## TRIM22 E3 ubiquitin-protein ligase TRIM22, Homo sapiens (entries 1 to 189 of 378)

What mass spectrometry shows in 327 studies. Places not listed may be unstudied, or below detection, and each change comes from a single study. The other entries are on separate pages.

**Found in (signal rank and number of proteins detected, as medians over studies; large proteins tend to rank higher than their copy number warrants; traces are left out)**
* subcutaneous adipose tissue — no. 810 of 2200 (1 study)
* JeKo-1 cells — no. 1300 of 5500 (1 study)
* NB4 cells — no. 1100 of 3800 (1 study)
* SIG-M5 cells — no. 1600 of 5800 (1 study)
* AML blasts — no. 1500 of 5800 (2 studies, 1400 to 1700)
* THP-1 cells (Homo sapiens with Mycobacterium marinum) — no. 1100 of 3100 (1 study)
* lung endothelial cells — no. 1900 of 8500 (1 study)
* kidney endothelial cells — no. 1900 of 8500 (1 study)
* cardiac endothelial cells — no. 1900 of 8400 (1 study)
* brain endothelial cells — no. 2000 of 8500 (1 study)
* OCI-AML2 cells — no. 1600 of 5200 (2 studies, 1100 to 2100)
* pleura — no. 1600 of 5500 (1 study)
* limbal epithelial stem cells — no. 1400 of 4100 (1 study)
* naive T cells — no. 1600 of 5400 (1 study)
* AML cells — no. 1700 of 5800 (4 studies, 1400 to 2000)
* liver endothelial cells — no. 2100 of 8400 (1 study)
* thymus — no. 1300 of 3100 (1 study)
* Burkitt lymphoma tumor — no. 1600 of 4900 (1 study)
* blood outgrowth endothelial cells — no. 2100 of 8300 (1 study)
* CD34+ hematopoietic stem/progenitor cells — no. 2000 of 7000 (1 study)
* CD4+ CAR-T cells — no. 1700 of 5100 (1 study)
* lymphoblastoid cells — no. 1400 of 3600 (2 studies, 1100 to 1800)
* mobilized peripheral blood CD34+ cells — no. 2200 of 8300 (1 study)
* SD-1 cells — no. 1800 of 5700 (1 study)
* TEX cells — no. 2000 of 6800 (1 study)
* CD4+CCR6+ T cells — no. 1700 of 5000 (1 study)
* leukemic stem/progenitor cells — no. 2200 of 7800 (1 study)
* CD8+ CAR-T cells — no. 2000 of 6400 (1 study)
* EOL-1 cells — no. 1900 of 5900 (1 study)
* HMy2.C1R cells — no. 2200 of 7700 (1 study)
* liver sinusoidal endothelial cells — no. 2100 of 6800 (1 study)
* OCI-AML3 cells — no. 1900 of 5200 (2 studies, 1600 to 2100)
* OKF6/TERT1 cells — no. 1700 of 4100 (1 study)
* MUTZ-3 cells — no. 1700 of 4200 (1 study)
* aortic endothelial cells — no. 2100 of 6100 (2 studies, 1900 to 2200)
* soleus muscle — no. 2000 of 5800 (1 study)
* mesenchymal stem cells — no. 2200 of 6900 (2 studies, 960 to 3500)
* vertebra bone marrow — no. 2000 of 5400 (1 study)
* acute myeloid leukemia cells — no. 1800 of 4300 (1 study)
* coronary artery smooth muscle cells — no. 1700 of 4000 (1 study)
* HUVEC — no. 2200 of 6500 (5 studies, 1400 to 2700)
* bone marrow stromal stem cells — no. 1700 of 3700 (1 study)
* B cells — no. 1900 of 4900 (2 studies, 1300 to 2600)
* EA.hy926 cells — no. 2500 of 7900 (2 studies, 2100 to 2900)
* head and neck squamous cell carcinoma tumor — no. 2700 of 9200 (1 study)
* iPSC-derived endothelial cells — no. 2300 of 6700 (1 study)
* MRC-5 cells — no. 2200 of 5900 (1 study)
* memory T cells — no. 2200 of 5500 (1 study)
* B-ALL cells — no. 1300 of 1800 (1 study)
* MRC-5 cells (Homo sapiens with Simian adenovirus Y25 with Severe acute respiratory syndrome coronavirus 2) — no. 2300 of 5900 (1 study)
* chronic lymphocytic leukemia cells — no. 1800 of 3800 (3 studies, 1200 to 2200)
* HFF-1 cells (Homo sapiens with Human betaherpesvirus 5) — no. 2100 of 5100 (1 study)
* glioma stem cells — no. 2500 of 7000 (3 studies, 1800 to 3000)
* peripheral blood AML blasts — no. 2200 of 5500 (1 study)
* CD4+ T cells — no. 2700 of 7700 (2 studies, 2500 to 2800)
* CD34+ bone marrow cells — no. 2000 of 4100 (1 study)
* HFF-1 cells — no. 2600 of 7200 (2 studies, 2500 to 2700)
* iPSC-derived astrocytes — no. 2500 of 6900 (3 studies, 2200 to 4200)
* OCI-AML5 cells — no. 2400 of 5900 (1 study)
* peripheral blood leukocytes — no. 2000 of 4100 (1 study)
* blastocyst — no. 2400 of 5800 (1 study)
* nasal epithelium ALI culture (Homo sapiens with Severe acute respiratory syndrome coronavirus 2) — no. 2100 of 4300 (1 study)
* peripheral blood leukemia cells — no. 2400 of 5600 (3 studies, 2400 to 2600)
* A-498 cells — no. 2800 of 7400 (1 study)
* CD8+ T cell clones — no. 1700 of 2800 (1 study)
* peripheral blood mononuclear cells — no. 2500 of 6100 (4 studies, 1300 to 3800)
* NALM-6 cells — no. 2900 of 8100 (1 study)
* MV4-11 cells — no. 2700 of 6700 (5 studies, 1800 to 3000)
* CD8+ T cells — no. 1700 of 2600 (1 study)
* KG-1 cells — no. 2600 of 6000 (1 study)
* internal thoracic artery endothelial cells — no. 1800 of 3000 (1 study)
* hepatic stellate cells — no. 2700 of 6400 (1 study)
* keratinocytes — no. 2200 of 4400 (2 studies, 2100 to 2300)
* SEM cells — no. 3000 of 8100 (1 study)
* T cells — no. 2200 of 4400 (5 studies, 1800 to 3200)
* endothelial cells — no. 2200 of 4300 (1 study)
* HAP1 cells — no. 2800 of 7100 (10 studies, middle half 2100 to 3200)
* podocytes — no. 1800 of 2900 (1 study)
* brain microvascular endothelial cells — no. 2400 of 4900 (5 studies, 2200 to 2600)
* CHME3 cells — no. 2100 of 3800 (1 study)
* umbilical vein endothelial cells — no. 2600 of 5900 (3 studies, 1800 to 3000)
* UT-7 cells — no. 2600 of 5900 (1 study)
* osteoblasts — no. 2900 of 7100 (1 study)
* anterior lens capsule — no. 2600 of 5500 (1 study)
* induced regulatory T cells — no. 2100 of 3500 (1 study)
* dermal lymphatic endothelial cells — no. 2400 of 4600 (1 study)
* N/TERT-1 keratinocytes — no. 2900 of 6900 (1 study)
* cancer-associated fibroblasts — no. 2900 of 6700 (2 studies, 2400 to 3300)
* intermediate monocytes — no. 2300 of 4100 (1 study)
* RC-K8 cells — no. 3100 of 7800 (1 study)
* SGBS preadipocytes — no. 1800 of 2600 (1 study)
* OCI-Ly1 cells — no. 3200 of 7900 (1 study)
* gingival fibroblasts (Homo sapiens with Human alphaherpesvirus 1) — no. 2600 of 5200 (1 study)
* bronchial epithelial cells — no. 2200 of 3700 (1 study)
* tumor — no. 2800 of 6200 (1 study)
* pelvis bone marrow — no. 2700 of 5500 (1 study)
* MDA-MB-468 cells — no. 3400 of 8800 (2 studies, 3300 to 3400)
* coronary artery endothelial cells — no. 2300 of 3900 (2 studies, 1700 to 2800)
* urothelial tumoroids — no. 2300 of 3800 (1 study)
* U-87 MG cells — no. 3200 of 7400 (3 studies, 1300 to 4700)
* lung — no. 3500 of 8800 (3 studies, 3200 to 4800)
* PNT1A cells — no. 2700 of 5300 (1 study)
* glioblastoma cells — no. 3500 of 8700 (2 studies, 2700 to 4200)
* nasal epithelium ALI culture — no. 2500 of 4300 (1 study)
* hepatocyte spheroids — no. 2100 of 3200 (1 study)
* cholangiocytes — no. 3300 of 7500 (1 study)
* 1BR3-hTERT cells — no. 3200 of 7400 (1 study)
* ARPE-19 cells — no. 3400 of 8300 (1 study)
* metastatic pancreatic ductal adenocarcinoma tumor — no. 3200 of 7000 (1 study)
* regulatory T cells — no. 2100 of 3100 (1 study)
* kidney tubular epithelial cells — no. 3600 of 9200 (1 study)
* dermal fibroblasts — no. 2900 of 5800 (6 studies, 1800 to 3700)
* dermal microvascular endothelial cells — no. 3100 of 6500 (1 study)
* 2-cell embryo — no. 3000 of 6100 (1 study)
* bronchoalveolar lavage fluid — no. 2600 of 4600 (1 study)
* CD3+ T cells — no. 2200 of 3100 (1 study)
* THP-1 cells — no. 3000 of 6100 (6 studies, 2200 to 4000)
* skin tumor — no. 3200 of 6500 (1 study)
* TIG-3 cells — no. 3200 of 6700 (1 study)
* Ramos cells — no. 3200 of 6700 (2 studies, 3000 to 3400)
* blood neutrophils — no. 2700 of 4700 (2 studies)
* MCF10A cells — no. 3500 of 7800 (2 studies, 3000 to 4000)
* skull bone marrow — no. 2600 of 4300 (1 study)
* induced pluripotent stem cells — no. 3500 of 7800 (9 studies, middle half 3000 to 5300)
* urothelial cells — no. 3500 of 7500 (1 study)
* Tig120 fibroblasts — no. 2400 of 3500 (1 study)
* NT2-D1 cells — no. 2800 of 4800 (1 study)
* bone marrow mesenchymal stem cells — no. 3400 of 7100 (1 study)
* honeycomb cyst airway — no. 2400 of 3500 (1 study)
* lung microvascular endothelial cells — no. 2800 of 4600 (1 study)
* ML-2 cells — no. 3100 of 5800 (1 study)
* tumor pericytes — no. 3100 of 5600 (1 study)
* lymphoma cell lines — no. 3900 of 9100 (1 study)
* differentiated neural progenitor cells — no. 3200 of 5900 (1 study)
* RS4;11 cells — no. 3200 of 5800 (1 study)
* thoracic aorta — no. 3400 of 6800 (1 study)
* MOLM-13 cells — no. 3600 of 7600 (2 studies, 3200 to 4100)
* urothelial cells (Homo sapiens with BK polyomavirus) — no. 3600 of 7500 (1 study)
* endothelial colony forming cells — no. 3900 of 8300 (1 study)
* fibroblasts — no. 3200 of 5700 (4 studies, 3100 to 3500)
* low-grade serous ovarian carcinoma cell lines — no. 3100 of 5500 (1 study)
* luminal progenitor cells — no. 3300 of 5800 (1 study)
* HaCaT cells — no. 4100 of 9000 (2 studies, 2600 to 5500)
* pancreas — no. 3400 of 6300 (2 studies, 2400 to 4500)
* U2OS cells — no. 3800 of 7700 (4 studies, 1600 to 5600)
* craniopharyngioma — no. 3100 of 5300 (1 study)
* DKFZ-BT66 cells — no. 3300 of 5700 (1 study)
* DKFZ-BT40 cells — no. 3300 of 5600 (1 study)
* HT-1080 cells — no. 3900 of 8200 (3 studies, 2800 to 4200)
* pericytes — no. 3500 of 6500 (1 study)
* giant cell tumor of bone cells — no. 3700 of 7000 (1 study)
* BT40 cells — no. 3000 of 4600 (1 study)
* fibroblasts (Homo sapiens with Human betaherpesvirus 5) — no. 3600 of 6900 (1 study)
* KBM-7 cells — no. 3800 of 7500 (1 study)
* HFFF2 cells — no. 3600 of 6700 (1 study)
* liver — no. 3300 of 5600 (5 studies, 2800 to 5300)
* iPSC-derived macrophages — no. 3200 of 5300 (1 study)
* iPSC-derived microglia — no. 3600 of 6700 (2 studies, 3600 to 3700)
* HSMM-C3 cells — no. 2900 of 4100 (1 study)
* bone marrow mesenchymal stromal cells — no. 3400 of 5800 (1 study)
* THP-1 macrophages — no. 3200 of 5100 (2 studies, 3000 to 3400)
* pancreatic tumor — no. 4100 of 8200 (2 studies, 3300 to 4800)
* skin fibroblasts — no. 3200 of 5000 (4 studies, 1800 to 3600)
* melanoma — no. 3900 of 7300 (1 study)
* organotypic epidermis — no. 3700 of 6700 (1 study)
* U937 cells — no. 3800 of 6800 (2 studies, 3400 to 4200)
* IMR-90 cells — no. 4000 of 7500 (1 study)
* hCMEC/D3 cells — no. 3400 of 5500 (2 studies, 2100 to 4700)
* breast — no. 3700 of 6600 (2 studies, 3500 to 4000)
* colon — no. 3500 of 5600 (2 studies, 2300 to 4600)
* colorectal tumor — no. 4600 of 10000 (1 study)
* ovarian tumor — no. 4000 of 7300 (3 studies, 3700 to 4800)
* MOLT-4 cells — no. 3300 of 5000 (1 study)
* mesangial cells — no. 3900 of 6800 (1 study)
* synovial fibroblasts — no. 3700 of 6000 (1 study)
* NCI-H292 cells — no. 3700 of 6000 (1 study)
* jejunal enterocytes — no. 3800 of 6200 (1 study)
* pericytes (Homo sapiens with Human immunodeficiency virus 1 with Severe acute respiratory syndrome coronavirus 2) — no. 3900 of 6500 (1 study)
* H4 cells — no. 3400 of 5100 (1 study)
* PC-3 cells — no. 3500 of 5200 (1 study)
* pericytes (Homo sapiens with Severe acute respiratory syndrome coronavirus 2) — no. 3900 of 6500 (1 study)
* KG-1a cells — no. 3700 of 6000 (1 study)
* skin organoid epidermis — no. 4000 of 7100 (1 study)
* LPS141 cells — no. 3900 of 6600 (1 study)
* SW1990 cells — no. 4000 of 7000 (1 study)
* skull — no. 3500 of 5100 (1 study)
* renal proximal tubular epithelial cells — no. 4200 of 7500 (1 study)
* monocyte-derived macrophages — no. 3700 of 5800 (3 studies, 2700 to 3700)
* tonsil — no. 3500 of 5000 (1 study)